TLK2, Serine/threonine-protein kinase tousled-like 2, Homo sapiens (entries 1 to 185 of 371)

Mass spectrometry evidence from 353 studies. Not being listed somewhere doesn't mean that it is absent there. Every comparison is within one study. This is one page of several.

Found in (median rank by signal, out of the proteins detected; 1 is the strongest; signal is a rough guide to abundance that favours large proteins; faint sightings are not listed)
- NCI-H292 cells  rank 680 of 6000 (1 study)
- colon goblet cells  rank 970 of 6800 (1 study)
- colon organoids  rank 1200 of 7500 (1 study)
- T-ALL cells  rank 1500 of 7500 (1 study)
- transplanted colon organoids  rank 1200 of 4700 (1 study)
- soleus muscle  rank 1400 of 5800 (1 study)
- CD4+ CAR-T cells  rank 1400 of 5100 (1 study)
- CHLA-266 cells  rank 1200 of 2700 (1 study)
- MAST109 cells  rank 2100 of 8700 (1 study)
- NALM-6 cells  rank 2000 of 8100 (1 study)
- melanoma  rank 2000 of 7400 (2 studies, 1400 to 2600)
- D283 Med cells  rank 2300 of 9600 (1 study)
- CHME3 cells  rank 1500 of 3800 (1 study)
- Huh7 cells (Homo sapiens with SARS coronavirus)  rank 2000 of 6500 (1 study)
- KCNR cells  rank 2300 of 8700 (1 study)
- MOLT-4 cells  rank 2000 of 5600 (2 studies, 1700 to 2300)
- Mast97 cells  rank 2500 of 8700 (1 study)
- OCI-Ly1 cells  rank 2500 of 7900 (1 study)
- head and neck squamous cell carcinoma tumor  rank 2700 of 9200 (1 study)
- TIG-3 cells  rank 2300 of 6700 (1 study)
- RC-K8 cells  rank 2500 of 7800 (1 study)
- CHP-212 cells  rank 1200 of 1900 (1 study)
- EGI-1 cells  rank 2200 of 5800 (1 study)
- THP-1 macrophages  rank 2100 of 5500 (3 studies, 1200 to 3000)
- U-87 MG cells  rank 2000 of 4900 (2 studies, 420 to 3600)
- dentate gyrus  rank 2000 of 4900 (1 study)
- CD34+ hematopoietic stem/progenitor cells  rank 2500 of 7000 (1 study)
- LNCaP AI cells  rank 2500 of 6700 (1 study)
- hESC-derived organoids  rank 2600 of 7200 (1 study)
- MCF-7 cells  rank 2500 of 6700 (16 studies, middle half 1800 to 3100)
- KM12L4a cells  rank 2300 of 5600 (1 study)
- MEL202 R625G-DEG cells  rank 2800 of 7900 (1 study)
- Merkel cell carcinoma xenograft tumor (Homo sapiens with Mus musculus)  rank 3200 of 11000 (1 study)
- MM6 cells  rank 2500 of 5900 (1 study)
- KBM-7 cells  rank 2800 of 7500 (1 study)
- PSN1 cells  rank 3000 of 8900 (1 study)
- Ewing sarcoma xenograft tumors (Homo sapiens with Mus musculus)  rank 2400 of 5600 (1 study)
- ARPE-19 cells  rank 2900 of 8300 (1 study)
- TEX cells  rank 2700 of 6800 (1 study)
- SW620 cells  rank 2700 of 6800 (3 studies, 2300 to 4100)
- VCaP cells  rank 2800 of 7100 (1 study)
- T47D cells  rank 2800 of 6900 (1 study)
- Kasumi-1 cells  rank 2400 of 5000 (2 studies, 1800 to 2900)
- OVCAR-8 cells  rank 2700 of 6300 (2 studies, 2300 to 3000)
- Flp-In 293 cells  rank 3000 of 7700 (1 study)
- HAP1 cells  rank 3000 of 7400 (6 studies, 480 to 3500)
- HEK293T cells  rank 2900 of 7100 (20 studies, middle half 2400 to 3900)
- iPSC-derived macrophages  rank 2600 of 5300 (1 study)
- SH-SY5Y cells  rank 3200 of 8000 (10 studies, middle half 2600 to 3700)
- RKO cells  rank 3100 of 7300 (3 studies, 2400 to 4100)
- CD8+ CAR-T cells  rank 2900 of 6400 (1 study)
- Ramos cells  rank 2900 of 6600 (3 studies, 2900 to 4100)
- lymphoma cell lines  rank 3500 of 9100 (1 study)
- Huh7 cells  rank 3100 of 7400 (4 studies, 2000 to 5200)
- 2-cell embryo  rank 2900 of 6100 (1 study)
- K029A cells  rank 3000 of 6600 (1 study)
- BT-549 cells  rank 3100 of 7000 (1 study)
- iPSC-derived cardiac cells  rank 3100 of 6800 (1 study)
- MCF7-TR cells  rank 2100 of 3100 (1 study)
- skin  rank 2600 of 4800 (1 study)
- cancer cell lines  rank 3100 of 6900 (2 studies, 2600 to 3500)
- A549 cells (Homo sapiens with Simian adenovirus Y25 with Severe acute respiratory syndrome coronavirus 2)  rank 3000 of 6400 (1 study)
- A549 cells (Homo sapiens with Human adenovirus C serotype 5)  rank 2800 of 5600 (1 study)
- osteoblasts  rank 3200 of 7100 (1 study)
- AC16 cells (Homo sapiens with Severe acute respiratory syndrome coronavirus 2)  rank 2500 of 4400 (1 study)
- pancreatic islets  rank 2600 of 4700 (1 study)
- luminal progenitor cells  rank 2900 of 5800 (1 study)
- HEK293 cells  rank 3300 of 7500 (19 studies, middle half 2400 to 4200)
- HK-2 cells (Homo sapiens with Severe acute respiratory syndrome coronavirus 2)  rank 2500 of 4300 (1 study)
- mammary epithelial and breast cancer cell lines  rank 2500 of 4300 (1 study)
- HEK293T cells (Homo sapiens with Severe acute respiratory syndrome coronavirus 2)  rank 2800 of 5200 (1 study)
- RS4;11 cells  rank 3000 of 5800 (1 study)
- ME-1 cells  rank 2900 of 5800 (1 study)
- UT-7 cells  rank 3000 of 5900 (1 study)
- ovarian tumor  rank 3500 of 8100 (2 studies, 3100 to 3900)
- iPSC-derived dopaminergic neurons  rank 3700 of 8800 (1 study)
- stem cell-derived cerebral organoids  rank 3000 of 5600 (1 study)
- foreskin fibroblasts  rank 3800 of 9000 (1 study)
- SEM cells  rank 3600 of 8100 (1 study)
- cerebellum  rank 2500 of 3900 (1 study)
- HT-1080 cells  rank 2600 of 4200 (1 study)
- Huh7 cells (Homo sapiens with Severe acute respiratory syndrome coronavirus 2)  rank 3100 of 5900 (2 studies, 2100 to 4000)
- JeKo-1 cells  rank 3000 of 5500 (1 study)
- OCI-AML3 cells  rank 3200 of 6000 (1 study)
- embryonic stem cells  rank 3900 of 9000 (3 studies, 3300 to 4600)
- OV81.2 cells  rank 3500 of 7200 (1 study)
- THP-1 cells  rank 3200 of 6000 (7 studies, 930 to 3700)
- MD55A3 cells  rank 3600 of 7700 (1 study)
- tumor  rank 3300 of 6200 (1 study)
- prostate cancer cells  rank 3800 of 8400 (2 studies, 3600 to 4000)
- GAMG cells  rank 3600 of 7400 (1 study)
- Mono-Mac-6 cells  rank 3200 of 6000 (1 study)
- PC-3 cells  rank 3500 of 6900 (5 studies, 3000 to 4900)
- SKM-1 cells  rank 3200 of 6000 (1 study)
- Jurkat cells  rank 3500 of 6800 (11 studies, middle half 2800 to 3700)
- HCT116 cells  rank 3400 of 6700 (12 studies, middle half 3200 to 3800)
- H9 embryonic stem cells  rank 2800 of 4600 (1 study)
- HMC3 cells  rank 3800 of 8200 (1 study)
- SK-MEL-28 cells  rank 4400 of 11000 (1 study)
- peripheral blood leukocytes  rank 2700 of 4100 (1 study)
- SU.86.86 cells  rank 3800 of 7900 (1 study)
- giant cell tumor of bone cells  rank 3600 of 7000 (1 study)
- MKL-1 cells (Homo sapiens with Merkel cell polyomavirus)  rank 2700 of 3900 (1 study)
- MM.1S cells  rank 3400 of 6400 (4 studies, 2300 to 4600)
- SUM159PT cells  rank 3500 of 6800 (2 studies, 3400 to 3700)
- BT40 cells  rank 2900 of 4600 (1 study)
- SK-N-BE(2) cells  rank 3500 of 6600 (2 studies, 3300 to 3600)
- U2OS cells  rank 3700 of 7600 (7 studies, 2500 to 5000)
- HEK293 Flp-In cells  rank 4000 of 8400 (1 study)
- KG-1 cells  rank 3300 of 6000 (1 study)
- neuroblastoma cells  rank 2700 of 3800 (1 study)
- SW1990 cells  rank 3600 of 7000 (1 study)
- EBC-1 cells  rank 3600 of 7100 (1 study)
- SK-N-SH cells (Homo sapiens with Severe acute respiratory syndrome coronavirus 2)  rank 2900 of 4600 (1 study)
- osteosarcoma cells  rank 3600 of 7100 (1 study)
- Ewing sarcoma cells  rank 3700 of 7300 (1 study)
- bone marrow plasma cells  rank 3400 of 5900 (1 study)
- NB4 cells  rank 3400 of 6000 (1 study)
- PNT1A cells  rank 3200 of 5300 (1 study)
- PANC-1 cells  rank 4000 of 8200 (2 studies, 3000 to 5000)
- COR-L24 cells  rank 4100 of 8500 (1 study)
- pancreatic cancer cells  rank 3700 of 7000 (2 studies, 2900 to 4500)
- SD-1 cells  rank 3300 of 5700 (1 study)
- 22Rv1 cells  rank 3600 of 6700 (3 studies, 3300 to 3700)
- A549 cells  rank 3900 of 7600 (10 studies, middle half 3200 to 4100)
- BE(2)-C cells  rank 3800 of 7400 (1 study)
- MCF7 and T47D cells  rank 3800 of 7400 (1 study)
- AML cells  rank 3600 of 6600 (1 study)
- LM2 cells  rank 3800 of 7400 (1 study)
- MDA-MB-231 cells  rank 3700 of 6800 (8 studies, middle half 3000 to 4200)
- A549-hACE2 cells (Homo sapiens with Severe acute respiratory syndrome coronavirus 2)  rank 3700 of 6700 (1 study)
- KG-1a cells  rank 3500 of 6000 (1 study)
- A375 cells  rank 3500 of 6100 (7 studies, 2600 to 5300)
- bone marrow mesenchymal stem cells  rank 3800 of 7100 (1 study)
- mesenchymal stem cells  rank 3800 of 7200 (2 studies, 3500 to 4200)
- SET-2 cells  rank 3500 of 5900 (1 study)
- lentoid bodies  rank 4200 of 8700 (1 study)
- A549-hACE2 cells  rank 3700 of 6700 (1 study)
- HL-60 cells  rank 3500 of 5800 (2 studies, 3100 to 3800)
- PLB-985 cells  rank 3500 of 5900 (1 study)
- MV4-11 cells  rank 3900 of 7400 (3 studies, 3400 to 5200)
- RPMI 8226 cells  rank 3200 of 4900 (1 study)
- Caco-2 cells  rank 3900 of 7400 (1 study)
- iPSC-derived midbrain progenitor cells  rank 3800 of 6700 (1 study)
- Caco-2 cells (Homo sapiens with Severe acute respiratory syndrome coronavirus 2)  rank 4000 of 7400 (1 study)
- cultured adipocytes  rank 3600 of 6000 (1 study)
- SIG-M5 cells  rank 3500 of 5800 (1 study)
- NCI-H1568 cells  rank 3900 of 7200 (1 study)
- mobilized peripheral blood CD34+ cells  rank 4200 of 8300 (1 study)
- SKOV3-IP1 cells  rank 3700 of 6300 (1 study)
- Calu-3 cells (Homo sapiens with Severe acute respiratory syndrome coronavirus 2)  rank 4000 of 7400 (1 study)
- SaOS-2 cells  rank 3900 of 7000 (1 study)
- DAOY cells  rank 3900 of 7000 (1 study)
- Calu-3 cells  rank 4000 of 7400 (1 study)
- kidney tubular epithelial cells  rank 4500 of 9200 (1 study)
- MIA PaCa-2 cells  rank 3900 of 7000 (3 studies, 3400 to 5000)
- A549 cells (Homo sapiens with Influenza A virus)  rank 4400 of 8800 (2 studies, 4000 to 4700)
- PL-21 cells  rank 3600 of 5700 (1 study)
- NCI-H660 cells  rank 4600 of 9500 (1 study)
- K562 cells  rank 4000 of 7300 (11 studies, middle half 2700 to 4300)
- KYSE-270 cells  rank 4300 of 8300 (1 study)
- A375R cells  rank 3500 of 5600 (1 study)
- cerebral organoids  rank 3800 of 6500 (2 studies, 3600 to 3900)
- trophectoderm-like cells  rank 4400 of 8600 (1 study)
- neurons  rank 3600 of 5800 (1 study)
- EOL-1 cells  rank 3600 of 5900 (1 study)
- A2780 cells  rank 4100 of 7600 (2 studies, 3600 to 4600)
- OCI-AML2 cells  rank 3700 of 6100 (1 study)
- SK-N-BE(2) cells (Homo sapiens with Human alphaherpesvirus 3)  rank 3600 of 5600 (1 study)
- NB1 cells  rank 4400 of 8300 (2 studies, 3700 to 5000)
- induced neurons  rank 4300 of 8000 (2 studies, 4100 to 4500)
- 293T cells (Homo sapiens with Severe acute respiratory syndrome coronavirus 2)  rank 4200 of 7600 (1 study)
- KM12 cells  rank 3900 of 6700 (1 study)
- 293T cells  rank 4200 of 7600 (1 study)
- breast  rank 3700 of 5900 (1 study)
- SW480 cells  rank 3900 of 6700 (6 studies, 2500 to 4800)
- H460 cells  rank 3900 of 6500 (1 study)
- H1299 cells  rank 4200 of 7500 (2 studies, 3000 to 5400)
- Burkitt lymphoma tumor  rank 3400 of 4900 (1 study)
- ML-2 cells  rank 3700 of 5800 (1 study)
- medulloblastoma tumor  rank 4400 of 8300 (1 study)
- leukemic stem/progenitor cells  rank 4300 of 7800 (1 study)
- iPSC-derived cardiomyocytes  rank 4500 of 8600 (2 studies, 3000 to 6100)
- Flp-In T-REx 293 cells  rank 4500 of 8300 (1 study)
- OECM-1 cells  rank 4000 of 6700 (1 study)